# eIF2Bgamma, Eukaryotic translation initiation factor 2B subunit gamma, Drosophila melanogaster

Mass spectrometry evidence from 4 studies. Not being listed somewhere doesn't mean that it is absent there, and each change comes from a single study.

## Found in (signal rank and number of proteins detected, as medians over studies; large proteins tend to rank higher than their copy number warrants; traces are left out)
testis  #1600 of 5700 (1 study)
larva  #1600 of 5000 (1 study)
prepupa  #2500 of 6900 (1 study)

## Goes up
indirect flight muscles of adult Drosophila melanogaster; salm knockdown vs wild type: 1.4-fold (n=2)

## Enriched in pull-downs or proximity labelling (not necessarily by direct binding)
NeutrAvidin pull-downs of biotinylated proteins from fat body of Drosophila melanogaster larvae 6 h after wing imaginal disc ablation; cytosolic V5-TurboID vs lacZ without TurboID: quantified only in cytosolic V5-TurboID (n=3)
NeutrAvidin pull-downs of biotinylated proteins from fat body of non-ablated Drosophila melanogaster larvae, sampled at the 0 h time point; cytosolic V5-TurboID vs lacZ without TurboID: 11-fold (n=3)